**Cer 18:0;O2/22:6**

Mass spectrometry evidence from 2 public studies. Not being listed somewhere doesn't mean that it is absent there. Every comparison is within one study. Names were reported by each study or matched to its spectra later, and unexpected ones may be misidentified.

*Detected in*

- liver (Mus musculus) [1 study]
- liver tumor (Mus musculus) [1 study]

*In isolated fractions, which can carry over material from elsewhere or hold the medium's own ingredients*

- SH-SY5Y cells, endolysosomes (Homo sapiens) [1 study]